Bos taurus SYNPO – Synaptopodin

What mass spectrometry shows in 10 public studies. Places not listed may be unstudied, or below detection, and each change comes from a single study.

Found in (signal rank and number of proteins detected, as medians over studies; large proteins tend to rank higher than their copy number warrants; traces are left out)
- cerebral cortex; no. 370 of 1200 (1 study)
- skeletal muscle; no. 430 of 940 (1 study)
- granulosa cells; no. 920 of 4100 (1 study)
- endometrial epithelial cells; no. 970 of 1700 (1 study)
- myoblasts; no. 2000 of 4800 (1 study)
- anterior pituitary; no. 1900 of 3800 (1 study)
- cumulus cells; no. 1500 of 2100 (1 study)
- MDBK cells; no. 1900 of 3100 (1 study)
- MDBK cells (Bos taurus with Caprine alphaherpesvirus 1); no. 1900 of 3100 (1 study)
- arcuate nucleus; no. 2300 of 4300 (1 study)
- testis; no. 2700 of 4400 (1 study)